Gallus gallus Succinate dehydrogenase cytochrome b560 subunit, mitochondrial (SDHC)

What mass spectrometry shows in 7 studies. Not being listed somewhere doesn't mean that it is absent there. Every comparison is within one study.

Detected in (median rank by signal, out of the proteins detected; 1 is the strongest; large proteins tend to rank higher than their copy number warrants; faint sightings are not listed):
liver  no. 480 of 5300 (1 study)
chondrogenic micromass culture  no. 1300 of 5900 (1 study)
DT40 cells  no. 1400 of 4100 (1 study)
midbrain  no. 1900 of 5800 (1 study)
brain  no. 2200 of 6300 (1 study)
bursa of Fabricius (Gallus gallus with Reticuloendotheliosis virus)  no. 3300 of 5600 (1 study)

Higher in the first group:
chondrogenic micromass cultures from chicken embryonic limb bud chondroprogenitor cells | day 15 vs day 1 of chondrogenic culture | 1.6× (n=3)
chondrogenic micromass cultures from chicken embryonic limb bud chondroprogenitor cells | day 6 vs day 1 of chondrogenic culture | 1.8× (n=3)

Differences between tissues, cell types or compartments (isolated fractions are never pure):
Gallus gallus embryo cells | migrasomes (trypsin) vs cell body | 2.1× higher (n=2)